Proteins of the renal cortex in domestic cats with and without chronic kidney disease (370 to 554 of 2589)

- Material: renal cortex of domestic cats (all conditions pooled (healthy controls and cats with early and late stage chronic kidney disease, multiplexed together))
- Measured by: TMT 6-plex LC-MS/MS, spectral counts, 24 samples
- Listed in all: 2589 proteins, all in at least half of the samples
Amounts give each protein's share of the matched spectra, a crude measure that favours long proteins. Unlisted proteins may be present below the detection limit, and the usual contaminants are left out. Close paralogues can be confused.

| Gene | Protein id | Protein name | Amount (%) |
| --- | --- | --- | --- |
| PDHA1 | A0ABI7VXN4 | Pyruvate dehydrogenase E1 component subunit alpha | 0.07 |
| COL18A1 | A0ABI7ZPG2 | Thrombospondin-like N-terminal domain-containing protein | 0.07 |
| PRKAR2A | A0ABI8AAM4 | cAMP-dependent protein kinase type II-alpha regulatory subunit | 0.07 |
| YWHAG | A0ABI7WEA2 | 14-3-3 domain-containing protein | 0.07 |
| GSTZ1 | A0ABI7ZPM4 | maleylacetoacetate isomerase | 0.07 |
| ADD3 | A0ABI7W459 | Class II aldolase/adducin N-terminal domain-containing protein | 0.07 |
| GLYAT | A0ABI7YFY7 | Glycine N-acyltransferase-like protein | 0.07 |
| NUCB1 | A0ABI8A8I7 | Nucleobindin-1 | 0.069 |
| ALDH3A2 | A0ABI7XY13 | Aldehyde dehydrogenase | 0.069 |
| ADH5 | A0ABI7ZZ88 | S-(hydroxymethyl)glutathione dehydrogenase | 0.069 |
| LDHD | A0ABI7W2B1 | D-lactate dehydrogenase (cytochrome) | 0.069 |
| MYH14 | A0ABI8A7B1 | Myosin heavy chain 14 | 0.068 |
| ARF3 | A0ABI7ZS83 | ADP ribosylation factor 1 | 0.068 |
| A0ABI8ARM0 | A0ABI8ARM0 | Elongation factor 1-gamma | 0.068 |
| CRYL1 | A0ABI7YSK2 | Crystallin lambda 1 | 0.068 |
| TOMM70 | A0ABI7X7H0 | Translocase of outer mitochondrial membrane 70 | 0.068 |
| HSD17B10 | A0ABI7W894 | Ketoreductase domain-containing protein | 0.068 |
| VARS1 | A0ABI7Y7N7 | Valine--tRNA ligase | 0.068 |
| AGXT | P41689 | Alanine--glyoxylate aminotransferase | 0.067 |
| PSMC1 | A0ABI7X944 | AAA+ ATPase domain-containing protein | 0.067 |
| PIPOX | A0ABI8ALK1 | FAD dependent oxidoreductase domain-containing protein | 0.067 |
| EIF3A | A0ABI7WQT7 | Eukaryotic translation initiation factor 3 subunit A | 0.067 |
| EFTUD2 | A0ABI7WSW4 | 116 kDa U5 small nuclear ribonucleoprotein component | 0.067 |
| H2BC4 | A0ABI7Y7W4 | Histone H2B | 0.067 |
| RDX | A0ABI7XKC6 | FERM domain-containing protein | 0.067 |
| CAPZB | A0ABI7ZEQ1 | F-actin-capping protein subunit beta | 0.067 |
| CKB | A0ABI7XBY7 | Creatine kinase B-type | 0.067 |
| RNPEP | A0ABI7YND1 | Peptidase M1 leukotriene A4 hydrolase/aminopeptidase C-terminal domain-containing protein | 0.067 |
| TMOD3 | A0ABI7ZNA3 | Tropomodulin 3 | 0.067 |
| MAOA | A0ABI7VU70 | Amine oxidase | 0.067 |
| A0ABI8AKY7 | A0ABI8AKY7 | Aspartate dehydrogenase domain-containing protein | 0.066 |
| ATP6V1E1 | A0ABI7Z0R8 | ATPase H+ transporting V1 subunit E1 | 0.066 |
| TXNRD1 | A0ABI7XWG7 | Thioredoxin reductase 1, cytoplasmic | 0.066 |
| CPNE3 | A0ABI7XRD3 | C2 domain-containing protein | 0.066 |
| ARPC2 | A0ABI7YXA9 | Arp2/3 complex 34 kDa subunit | 0.066 |
| CANX | A0ABI7ZKC6 | Calnexin | 0.066 |
| DHTKD1 | A0ABI7Y358 | 2-oxoadipate dehydrogenase complex component E1 | 0.066 |
| EEF1B2 | A0ABI7ZC41 | Elongation factor 1-beta | 0.065 |
| ACACA | A0ABI8ACI9 | Acetyl-CoA carboxylase 1 | 0.065 |
| PDK3 | A0ABI7YB08 | Protein-serine/threonine kinase | 0.065 |
| DNM2 | A0ABI8AL26 | dynamin GTPase | 0.065 |
| SPR | A0ABI7XKL8 | Sepiapterin reductase | 0.065 |
| RTCB | A0ABI7ZBM5 | RNA-splicing ligase RtcB homolog | 0.065 |
| ATP6V1H | A0ABI7XEG8 | V-type proton ATPase subunit H | 0.065 |
| GBE1 | Q6T308 | 1,4-alpha-glucan-branching enzyme | 0.065 |
| SNX2 | A0ABI7YB64 | Sorting nexin-2 | 0.065 |
| L2HGDH | A0ABI7WK43 | L-2-hydroxyglutarate dehydrogenase, mitochondrial | 0.065 |
| YWHAZ | A0ABI7YC41 | 14-3-3 domain-containing protein | 0.064 |
| H1-3 | A0ABI7Y5R8 | H15 domain-containing protein | 0.064 |
| CD1H11orf54 | A0ABI7XIT2 | Chromosome 11 open reading frame 54 | 0.064 |
| CTNND1 | A0ABI8A0H2 | Catenin delta 1 | 0.064 |
| VAT1 | A0ABI7WPM1 | Enoyl reductase (ER) domain-containing protein | 0.064 |
| PNP | A0ABI7XWD4 | Purine nucleoside phosphorylase | 0.064 |
| SERPINH1 | A0ABI7YBK5 | Serpin H1 | 0.064 |
| DCTN2 | A0ABI7YXV2 | Dynactin subunit 2 | 0.064 |
| CYB5R3 | A0A1W7GKK0 | NADH-cytochrome b5 reductase | 0.064 |
| AP2A1 | A0ABI7ZEH1 | AP-2 complex subunit alpha | 0.064 |
| A0ABI7YKF6 | A0ABI7YKF6 | 2-iminobutanoate/2-iminopropanoate deaminase | 0.064 |
| ASPH | A0ABI7WJA8 | Aspartate beta-hydroxylase | 0.063 |
| CLYBL | A0ABI7WN51 | Citramalyl-CoA lyase | 0.063 |
| AUH | A0ABI7WWN2 | AU RNA binding methylglutaconyl-CoA hydratase | 0.063 |
| USO1 | A0ABI7X9N0 | General vesicular transport factor p115 | 0.063 |
| CBS | A0ABI7ZK01 | Cystathionine beta-synthase | 0.063 |
| ACSS1 | A0ABI7VY41 | Acetyl-coenzyme A synthetase | 0.063 |
| BCAP31 | A0ABI7VTQ7 | B-cell receptor-associated protein | 0.063 |
| NME2 | A0ABI7Y4P9 | Nucleoside diphosphate kinase | 0.063 |
| RACK1 | A0ABI7Z9T3 | Small ribosomal subunit protein RACK1 | 0.062 |
| DHX9 | A0ABI7WE28 | RNA helicase | 0.062 |
| DCTN1 | A0ABI7YC85 | Dynactin subunit 1 | 0.062 |
| NDUFS3 | A0ABI7Y8K6 | NADH dehydrogenase [ubiquinone] iron-sulfur protein 3, mitochondrial | 0.062 |
| HACL1 | A0ABI7ZXF7 | 2-hydroxyacyl-CoA lyase | 0.062 |
| PSMD2 | A0ABI7YNY0 | 26S proteasome non-ATPase regulatory subunit 2 | 0.062 |
| CRYZ | A0ABI7XTE9 | Enoyl reductase (ER) domain-containing protein | 0.062 |
| ACSL4 | A0ABI7XE63 | long-chain-fatty-acid--CoA ligase | 0.062 |
| ACSF2 | A0ABI8ADC0 | Medium-chain acyl-CoA ligase ACSF2, mitochondrial | 0.061 |
| WARS1 | A0ABI7XNA1 | Tryptophan--tRNA ligase, cytoplasmic | 0.061 |
| AP2A2 | A0ABI7W4J1 | AP-2 complex subunit alpha | 0.061 |
| SFPQ | A0ABI7ZG06 | RRM domain-containing protein | 0.061 |
| DARS1 | A0ABI7YHC1 | Aspartate--tRNA ligase, cytoplasmic | 0.061 |
| ARCN1 | A0ABI8ACA0 | Coatomer subunit delta | 0.061 |
| ADK | A0ABI8A0C3 | Adenosine kinase | 0.061 |
| NDUFV1 | A0ABI7YUI9 | NADH dehydrogenase [ubiquinone] flavoprotein 1, mitochondrial | 0.061 |
| NDRG1 | A0ABI7WCY6 | N-myc downstream-regulated gene 1 protein | 0.061 |
| TPM2 | A0ABI7X2U1 | Tropomyosin 2 | 0.061 |
| PTGR1 | A0ABI7WG65 | Prostaglandin reductase 1 | 0.061 |
| RPN2 | A0ABI8AH34 | Dolichyl-diphosphooligosaccharide--protein glycosyltransferase subunit 2 | 0.061 |
| MATR3 | A0ABI7ZM62 | Matrin 3 | 0.06 |
| SYNCRIP | A0ABI7Y5X3 | Synaptotagmin binding cytoplasmic RNA interacting protein | 0.06 |
| ESD | A0ABI7ZFB1 | S-formylglutathione hydrolase | 0.06 |
| MYL6B | A0ABI7ZUQ2 | Myosin light polypeptide 6 | 0.06 |
| PHB2 | A0ABI7YP75 | Prohibitin | 0.06 |
| ATP5PO | A0ABI7YNG7 | ATP synthase peripheral stalk subunit OSCP, mitochondrial | 0.06 |
| ACMSD | A0ABI7Y5Y0 | 2-amino-3-carboxymuconate-6-semialdehyde decarboxylase | 0.06 |
| HSPB1 | M3WWP2 | Heat shock protein beta-1 | 0.06 |
| XPNPEP1 | A0ABI7W044 | X-prolyl aminopeptidase 1 | 0.06 |
| ECHDC1 | A0ABI7XGP5 | Ethylmalonyl-CoA decarboxylase | 0.06 |
| AGRN | A0ABI7YBZ4 | Agrin | 0.059 |
| NPM1 | A0ABI7YET5 | Nucleophosmin | 0.059 |
| CAPN2 | A0ABI7WJN4 | Calpain-2 catalytic subunit | 0.059 |
| SLC25A20 | A0ABI8AT07 | Solute carrier family 25 member 20 | 0.059 |
| LMAN1 | A0ABI7XWC2 | L-type lectin-like domain-containing protein | 0.059 |
| C9 | A0ABI8A5A3 | Complement component C9 | 0.059 |
| BBOX1 | A0ABI7XT10 | gamma-butyrobetaine dioxygenase | 0.059 |
| KHSRP | A0ABI8ASL3 | K Homology domain-containing protein | 0.059 |
| CALD1 | A0ABI7WYJ1 | Caldesmon 1 | 0.059 |
| PIGR | A0ABI7W8F2 | Polymeric immunoglobulin receptor | 0.059 |
| PCYOX1 | A0ABI7X930 | Prenylcysteine oxidase 1 | 0.058 |
| ARHGDIB | A0ABI7ZW65 | Rho GDP dissociation inhibitor beta | 0.058 |
| APMAP | A0ABI7VY13 | Adipocyte plasma membrane-associated protein | 0.058 |
| AIMP1 | A0ABI7ZJ97 | tRNA-binding domain-containing protein | 0.058 |
| A0ABI7YRC6 | A0ABI7YRC6 | Peroxiredoxin-5 | 0.058 |
| LMNB2 | A0ABI7YKX7 | Lamin B2 | 0.058 |
| CBR3 | A0ABI8AHP1 | Carbonyl reductase (NADPH) | 0.058 |
| PITRM1 | A0ABI7Z466 | Pitrilysin metalloproteinase 1 | 0.058 |
| CALU | A0ABI7WYV0 | Calumenin | 0.058 |
| UMOD | A0ABI7Z939 | Uromodulin | 0.058 |
| LETM1 | A0ABI7YK53 | Mitochondrial proton/calcium exchanger protein | 0.058 |
| KIF5B | A0ABI7ZCH8 | Kinesin-like protein | 0.057 |
| PSMC4 | A0ABI8AID0 | AAA+ ATPase domain-containing protein | 0.057 |
| ESYT1 | A0ABI7ZPZ3 | Extended synaptotagmin 1 | 0.057 |
| ORM1 | A0ABI7WZE4 | Alpha-1-acid glycoprotein | 0.057 |
| ATP5PB | A0ABI7Z181 | ATP synthase subunit b | 0.057 |
| CYP4A11 | A0ABI7ZPL5 | Cytochrome P450 family 4 subfamily A member 11 | 0.057 |
| ETHE1 | A0ABI7Z1N7 | Metallo-beta-lactamase domain-containing protein | 0.057 |
| A0ABI7X3A1 | A0ABI7X3A1 | Ras-related protein Rab-14 | 0.057 |
| ENPP3 | A0ABI7XG65 | Ectonucleotide pyrophosphatase/phosphodiesterase family member 3 | 0.057 |
| CHCHD3 | A0ABI7WKS1 | Coiled-coil-helix-coiled-coil-helix domain containing 3 | 0.056 |
| G6PD | A0ABI7VT67 | Glucose-6-phosphate 1-dehydrogenase | 0.056 |
| RPS3A | P61246 | Small ribosomal subunit protein eS1 | 0.056 |
| AADAT | A0ABI7WUK7 | Aminotransferase class I/classII large domain-containing protein | 0.056 |
| FSCN1 | A0ABI7WIB7 | Fascin | 0.056 |
| XYLB | A0ABI7WP69 | Xylulose kinase | 0.056 |
| TALDO1 | A0ABI7W701 | Transaldolase | 0.056 |
| OAT | A0ABI7WPD1 | Ornithine aminotransferase | 0.056 |
| GSTO1 | A0ABI7VZF3 | Glutathione-dependent dehydroascorbate reductase | 0.056 |
| SEPTIN7 | A0ABI7WMC4 | Septin | 0.056 |
| RPL5 | A0ABI7XNL3 | Large ribosomal subunit protein uL18 | 0.055 |
| PAK2 | A0ABI7XA10 | non-specific serine/threonine protein kinase | 0.055 |
| CTSB | A0ABI7WT34 | Cathepsin B | 0.055 |
| MAPT | A0ABI7XG37 | Microtubule-associated protein | 0.055 |
| A0ABI7Y459 | A0ABI7Y459 | Carbonyl reductase | 0.055 |
| NDUFS2 | A0ABI7XYQ6 | NADH dehydrogenase [ubiquinone] iron-sulfur protein 2, mitochondrial | 0.055 |
| QPRT | A0ABI8AAB2 | Nicotinate-nucleotide pyrophosphorylase [carboxylating] | 0.055 |
| EIF5A | A0ABI7XWN2 | Eukaryotic translation initiation factor 5A | 0.055 |
| DNPEP | A0ABI7XXC0 | Aspartyl aminopeptidase | 0.055 |
| PSMC5 | A0ABI7XDB5 | Proteasome 26S subunit, ATPase 5 | 0.055 |
| AHSG | A0ABI7YYG7 | Alpha-2-HS-glycoprotein | 0.054 |
| ACOT13 | A0ABI7ZDU6 | Thioesterase domain-containing protein | 0.054 |
| A1BG | A0ABI8APP3 | Ig-like domain-containing protein | 0.054 |
| A0ABI8ASK9 | A0ABI8ASK9 | Carnitine palmitoyltransferase 1A | 0.054 |
| FAHD2A | A0ABI7Y0I2 | Fumarylacetoacetase-like C-terminal domain-containing protein | 0.054 |
| ITIH2 | A0ABI7Y5K4 | Inter-alpha-trypsin inhibitor heavy chain 2 | 0.054 |
| HSD11B1 | A0ABI7W8E6 | 11-beta-hydroxysteroid dehydrogenase 1 | 0.054 |
| SERPINB1 | A0ABI7ZJH1 | Serpin domain-containing protein | 0.054 |
| ACADS | A0ABI7YVI9 | short-chain acyl-CoA dehydrogenase | 0.054 |
| FUBP1 | A0ABI7XHV3 | K Homology domain-containing protein | 0.054 |
| BCAT2 | A0ABI8AA92 | Branched-chain-amino-acid aminotransferase | 0.054 |
| PTER | A0ABI7YS32 | N-acetyltaurine hydrolase | 0.054 |
| NIT2 | A0ABI7X7W6 | Omega-amidase NIT2 | 0.054 |
| TXNDC5 | A0ABI7XHH0 | protein disulfide-isomerase | 0.053 |
| IARS1 | A0ABI7X2A0 | isoleucine--tRNA ligase | 0.053 |
| KNG1 | A0ABI7ZEX4 | Cystatin kininogen-type domain-containing protein | 0.053 |
| PSME1 | A0ABI7ZZE2 | Proteasome activator complex subunit 1 | 0.053 |
| DDX3X | A0ABI7VTC2 | RNA helicase | 0.053 |
| ST13 | A0ABI8ABR4 | STI1 domain-containing protein | 0.053 |
| RAB11A | A0ABI7ZG67 | RAB11A, member RAS oncogene family | 0.053 |
| NAPRT | A0ABI7VUL0 | Nicotinate phosphoribosyltransferase | 0.053 |
| LOC101092274 | A0ABI8A1C5 | Acyl-CoA thioesterase 2 | 0.053 |
| PRPF8 | A0ABI8AJX8 | MPN domain-containing protein | 0.053 |
| A0ABI7XFM9 | A0ABI7XFM9 | Superoxide dismutase | 0.053 |
| GSPT1 | A0ABI7W9G8 | Tr-type G domain-containing protein | 0.053 |
| IARS2 | A0ABI7W322 | isoleucine--tRNA ligase | 0.052 |
| ILVBL | A0ABI7ZVR3 | 2-hydroxyacyl-CoA lyase 2 | 0.052 |
| HMGCLL1 | A0ABI7Z4M2 | Acetyl-CoA acetyltransferase 2 | 0.052 |
| MAN2B1 | O46432 | Lysosomal alpha-mannosidase | 0.052 |
| DPEP1 | A0ABI7VQ74 | Dipeptidase | 0.052 |
| PRELP | A0ABI7XYS0 | LRRNT domain-containing protein | 0.052 |
| PDLIM1 | A0ABI7XWP8 | PDZ and LIM domain 1 | 0.052 |
| HSPA4L | A0ABI7XGG8 | Heat shock protein family A (Hsp70) member 4 like | 0.052 |
| KHK | A0ABI7XFM4 | Carbohydrate kinase PfkB domain-containing protein | 0.051 |
| PRDX2 | A0ABI8ARQ5 | Peroxiredoxin-2 | 0.051 |
| HNRNPL | A0ABI8AAC1 | RRM domain-containing protein | 0.051 |
| HSPG2 | A0ABI8AJX6 | Heparan sulfate proteoglycan 2 | 0.051 |
| SEC31A | A0ABI7YAX8 | Protein transport protein Sec31A | 0.051 |
| CALB2 | A0ABI8ANG1 | VOC domain-containing protein | 0.051 |